Title: Dhx33, ATP-dependent RNA helicase DHX33 in Mus musculus

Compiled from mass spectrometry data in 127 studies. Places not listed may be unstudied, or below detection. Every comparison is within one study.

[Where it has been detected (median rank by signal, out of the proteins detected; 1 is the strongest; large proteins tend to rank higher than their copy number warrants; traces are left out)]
  activated CD4+ T cells [rank 1000 of 4600 (2 studies, 710 to 1300)]
  induced regulatory T cells [rank 1500 of 3800 (1 study)]
  CD8+ T cells [rank 2100 of 6900 (8 studies, middle half 1500 to 2800)]
  NIH-3T3 cells [rank 2200 of 6800 (3 studies, 1000 to 2500)]
  MH22a cells [rank 2200 of 6300 (1 study)]
  gastruloids [rank 1900 of 5000 (1 study)]
  activated B cells [rank 2500 of 7800 (2 studies, 1900 to 3100)]
  E0771 cells [rank 2200 of 6000 (1 study)]
  ML-1 cells [rank 2400 of 7000 (1 study)]
  Neuro-2a cells [rank 2600 of 7200 (2 studies, 2100 to 3200)]
  Th17 cells [rank 2400 of 6000 (1 study)]
  J774A.1 cells [rank 2600 of 5900 (1 study)]
  MIN6 cells [rank 3100 of 8300 (1 study)]
  Pfa1 cells [rank 2200 of 4100 (1 study)]
  embryonic stem cells [rank 2600 of 5000 (19 studies, middle half 2300 to 2900)]
  CGR8 cells [rank 2900 of 6000 (1 study)]
  BMA3.1A7 cells [rank 2800 of 5500 (1 study)]
  immortalized bone marrow-derived macrophages [rank 3000 of 6300 (1 study)]
  B16-F10 cells [rank 3300 of 7400 (1 study)]
  Th2 cells [rank 3300 of 7200 (2 studies, 3100 to 3600)]
  microglia [rank 3400 of 7400 (1 study)]
  embryo [rank 3000 of 5700 (1 study)]
  cytotoxic T cells [rank 3300 of 6600 (5 studies, 3100 to 4000)]
  retinal progenitor cells [rank 2800 of 4700 (1 study)]
  cancer-associated fibroblasts [rank 3100 of 5500 (1 study)]
  head [rank 3200 of 5800 (1 study)]
  naive CD4+ T cells [rank 2800 of 4500 (1 study)]
  IMG microglial cells [rank 3800 of 7700 (2 studies, 3300 to 4300)]
  spinal cord macrophages [rank 3900 of 8400 (1 study)]
  blood progenitor cells [rank 3900 of 8300 (1 study)]
  MEF cells [rank 3100 of 5100 (1 study)]
  N9 microglia [rank 3600 of 6300 (1 study)]
  anterior presomitic mesoderm [rank 3900 of 7500 (1 study)]
  spinal cord neural stem cells [rank 3300 of 5400 (1 study)]
  lymph node T cells [rank 3800 of 7000 (1 study)]
  somites [rank 4000 of 7500 (1 study)]
  RAW264.7 cells [rank 3600 of 6200 (1 study)]
  lung adenocarcinoma cells [rank 3500 of 5500 (1 study)]
  colon [rank 4400 of 8800 (1 study)]
  neural stem cells [rank 3700 of 6200 (2 studies, 2200 to 5200)]
  BV-2 cells [rank 3700 of 6100 (2 studies, 3500 to 3900)]
  Ba/F3 cells [rank 3400 of 5300 (2 studies, 3100 to 3800)]
  CD4+ T cells [rank 4000 of 7200 (4 studies, 3800 to 4100)]
  pluripotent stem cells [rank 4000 of 7000 (1 study)]
  pancreatic cancer organoids [rank 3400 of 5100 (1 study)]
  mIMCD3 cells [rank 3600 of 5400 (1 study)]
  posterior presomitic mesoderm [rank 4200 of 7400 (1 study)]
  embryonic fibroblasts [rank 4000 of 6700 (12 studies, middle half 2900 to 4400)]
  hepatoma cells [rank 4600 of 8600 (1 study)]
  LLC cells [rank 3600 of 5500 (1 study)]
  spermatocytes [rank 4100 of 7000 (1 study)]
  T cells [rank 4100 of 6800 (2 studies, 4000 to 4200)]
  NSC-34 cells [rank 4000 of 6300 (1 study)]
  Hepa 1-6 cells [rank 4500 of 7800 (1 study)]
  LM3 cells [rank 4000 of 5800 (1 study)]
  spermatogonia [rank 4700 of 7300 (1 study)]
  B cells [rank 4600 of 7000 (2 studies, 4400 to 4900)]
  MutuDC cells [rank 4500 of 6400 (1 study)]
  hepatocytes [rank 4900 of 7700 (2 studies, 4400 to 5400)]
  testis [rank 5200 of 8600 (1 study)]
  muscle stem cells [rank 4700 of 6900 (1 study)]
  kidney [rank 4700 of 6800 (1 study)]
  spinal cord stem cell cultures [rank 5100 of 7700 (1 study)]
  thymus [rank 5200 of 8000 (1 study)]
  colon epithelial cells [rank 5300 of 7700 (1 study)]
  fibroblasts [rank 5400 of 7900 (1 study)]
  glomeruli [rank 6100 of 9700 (1 study)]

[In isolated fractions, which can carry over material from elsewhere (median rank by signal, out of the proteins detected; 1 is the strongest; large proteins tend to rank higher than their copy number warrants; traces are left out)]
  pluripotent stem cells, chromatin [rank 620 of 5600 (1 study)]
  gonadal white adipocytes, culture medium [rank 750 of 6900 (1 study)]
  embryonic stem cells, chromatin [rank 660 of 4200 (3 studies, 340 to 910)]
  embryonic stem cells, nucleus [rank 870 of 6700 (1 study)]
  embryonic stem cells, nuclear extract [rank 1100 of 3800 (1 study)]

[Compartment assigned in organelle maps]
  nucleus, non-chromatin [E14TG2a cells]

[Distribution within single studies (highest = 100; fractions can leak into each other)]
  fractions of neural stem cells: nucleus 100, whole 30, cytosol 24

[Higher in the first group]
  8-cell embryo vs 4-cell embryo [mouse oocytes and preimplantation embryos]: 2.9-fold (n=3)
  LPS + IL-4 stimulation vs naive [primary B cells from mouse lymph nodes, activated in culture]: 18-fold (n=3)
  activated vs naive [primary B cells from mouse lymph nodes]: 7.4-fold (n=3)
  LPS and IL-4 (24 h) vs naive [CD19+ B cells sorted from lymph nodes of adult C57BL/6 mice]: 5.3-fold (n=3)
  TLR9 ligand added vs none, in wild-type B cells stimulated with anti-IgM and anti-CD40 [splenic CD23+ B cells from mice, purified and stimulated in vitro]: 1.5-fold (n=4)
  TLR9 ligand added vs none, in Rock1 knockout B cells stimulated with anti-IgM and anti-CD40 [splenic CD23+ B cells from mice, purified and stimulated in vitro]: 1.4-fold (n=4)
  anti-CD40 (40 h) vs naive [B cells purified from lymph nodes of adult C57BL/6 mice]: 1.7-fold (n=3)
  anti-CD40 + IL-4 (40 h) vs naive [B cells purified from lymph nodes of adult C57BL/6 mice]: 3.8-fold (n=3)
  anti-IgM (40 h) vs naive [B cells purified from lymph nodes of adult C57BL/6 mice]: 2.8-fold (n=3)
  anti-IgM + anti-CD40 (40 h) vs naive [B cells purified from lymph nodes of adult C57BL/6 mice]: 5-fold (n=3); this study has 2 more such comparisons
  CD3/CD28 activation for 24 h vs non-stimulated, empty vector [primary CD4+ T cells from mice transduced with an empty vector]: 2.6-fold (n=4)
  CD3/CD28 activation for 48 h vs non-stimulated, empty vector [primary CD4+ T cells from mice transduced with an empty vector]: 3.1-fold (n=4)
  CD3/CD28 stimulation for 48 h vs not stimulated, Foxk1 knockout [CD8+ T cells from wild-type mice]: 2.7-fold (n=4)
  wild-type C. rodentium-attached cells (6 dpi) vs uninfected [EpCAM+ colonic epithelial cells sorted from distal colon of C57BL/6 mice]: 1.5-fold (n=3)
  CRM12 C. rodentium-attached cells (6 dpi) vs uninfected [EpCAM+ colonic epithelial cells sorted from distal colon of C57BL/6 mice]: 1.6-fold (n=3)
  ZNG1 mutant vs wild type, both with Beng50 [cultured mouse cells with mutant ZNG1 vs cultured mouse cells with wild-type ZNG1]: 1.5-fold (n=4)
  CYLD-deficient vs wild-type, day 3 of reprogramming [mouse embryonic fibroblasts and early iPSC colonies during reprogramming with Yamanaka factors]: 1.5-fold (n=3)
  CYLD-deficient vs wild-type, day 4 of reprogramming [mouse embryonic fibroblasts and early iPSC colonies during reprogramming with Yamanaka factors]: 2.1-fold (n=3)
  day 3 vs day 0 of reprogramming, wild-type [mouse embryonic fibroblasts and early iPSC colonies during reprogramming with Yamanaka factors]: 2.4-fold (n=3)
  day 3 vs day 0 of reprogramming, CYLD-deficient [mouse embryonic fibroblasts and early iPSC colonies during reprogramming with Yamanaka factors]: 2.9-fold (n=3)
  Lonp1 siRNA knockdown (48 h) vs non-targeting siRNA [immortalized mouse embryonic fibroblasts]: quantified only in LONP1 KD (n=3)
  Clpp knockout plus Lonp1 knockdown vs control [immortalized mouse embryonic fibroblasts]: quantified only in CLPP KO + LONP1 KD (n=3)
  Lonp1 siRNA knockdown vs non-targeting siRNA, both in Clpp knockout cells [immortalized mouse embryonic fibroblasts]: quantified only in CLPP KO + LONP1 KD (n=3)
  LPS (24 h) vs untreated [immortalized mouse macrophages (wild type)]: 2.5-fold (n=3)
  LPS (24 h) vs untreated, in MARCKS knockout cells [immortalized mouse macrophages with CRISPR MARCKS knockout]: 4-fold (n=3)
  Mycobacterium tuberculosis infection (MOI 5, 24 h) vs uninfected [J774.2 mouse macrophage cells]: 1.6-fold (n=3)
  low arginine vs normal arginine medium, both with DMSO [mouse MBEC4 brain microvascular endothelial cells]: 1.8-fold (n=3)
  low arginine vs normal arginine medium, both with GCN2iB [mouse MBEC4 brain microvascular endothelial cells]: 1.6-fold (n=3)
  cycloheximide vs control [mouse NIH/3T3 fibroblasts]: 1.7-fold (n=4)

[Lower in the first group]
  Myc knockout vs control [splenic follicular B cells from mice, sorted and activated in culture with anti-IgM and IL-4 for 24 h]: 2.7-fold (n=3)
  quizartinib (24 h) vs untreated [mouse Ba/F3 cells expressing FLT3-ITD with the insertion in the juxtamembrane domain]: 2.3-fold (n=4)
  quizartinib (24 h) vs untreated [mouse Ba/F3 cells expressing FLT3-ITD with the insertion in the tyrosine kinase domain]: 1.9-fold (n=4)
  midostaurin (100 nM, 24 h) vs untreated [subcellular fractions of mouse Ba/F3 cells expressing FLT3-ITD in the juxtamembrane domain]: 2.5-fold (n=3)
  C. rodentium-attached vs non-attached cells, wild-type infection at 6 dpi [EpCAM+ colonic epithelial cells sorted from distal colon of C57BL/6 mice]: 2-fold (n=3)
  C. rodentium-attached vs non-attached cells, CRM12 infection at 6 dpi [EpCAM+ colonic epithelial cells sorted from distal colon of C57BL/6 mice]: 1.5-fold (n=3)
  cycloheximide (12 h) vs untreated (12 h) [cultured early preimplantation embryos of mice]: quantified only in Control 12 h (n=2)
  2i + LIF medium vs serum + LIF medium [chromatin purified by SPACE from 46C mouse embryonic stem cells]: 1.7-fold (n=2)
  50 nM rapamycin (40 h) vs DMSO in Ctu1 knockout cells [mouse EPP2 pancreatic cancer cells with doxycycline-induced Cas9]: 1.8-fold (n=5)
  50 nM rapamycin (40 h) vs DMSO in Elp3 knockout cells [mouse EPP2 pancreatic cancer cells with doxycycline-induced Cas9]: 2-fold (n=5)
  differentiated enterocyte-like state (Wnt inhibition with IWP-2) vs crypt-like state (Wnt stimulation with CHIR99021) [mini-gut organoids grown from mouse Lgr5+ intestinal stem cells in Matrigel]: quantified only in crypt-like (n=3)
  differentiated (Wnt inhibition, IWP-2) vs crypt-like (Wnt stimulation, CHIR99021) [mini-gut organoids grown in Matrigel from mouse Lgr5+ intestinal stem cells]: quantified only in Crypt-like (n=3)
  osmotic stress (sucrose 450 mosm/L, 24 h) vs control medium, both mock transfected [mouse embryonic fibroblast (MEF) cells]: 1.6-fold (n=5)
  zygotene vs leptotene spermatocytes [sorted male germ cells from mouse testis]: 2-fold (n=3)

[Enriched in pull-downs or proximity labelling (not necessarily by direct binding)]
  Mta2-GFP pull-down vs untagged control pull-down, both after Mbd3 deletion [anti-GFP pull-downs from nuclear extracts of mouse E14 embryonic stem cells]: 2.7-fold (n=3, technical repeats)
  GST-Zfp697 pull-down vs GST alone [GST pull-downs from nuclear extracts of livers of adult male C57BL/6N mice]: quantified only in GST-Zfp697 (n=3)

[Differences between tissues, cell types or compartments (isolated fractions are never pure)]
  nucleus vs whole cell input [mouse neural stem cells]: 3.4-fold higher (n=4)
  nucleus vs cytosol [mouse neural stem cells]: 4.2-fold higher (n=4)

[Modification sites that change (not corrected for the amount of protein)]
  T43 phosphorylation (Q80VY9): Fgfr2 lacking exon 18 overexpression vs GFP [mouse NMuMG mammary epithelial cells stably expressing the indicated construct]: 1.8-fold lower (n=4)
  T43 phosphorylation (Q80VY9): Fgfr2 lacking exon 18 fused to Bicc1 vs full-length Fgfr2 fused to Bicc1 [mouse NMuMG mammary epithelial cells stably expressing the indicated construct]: 2.1-fold lower (n=3)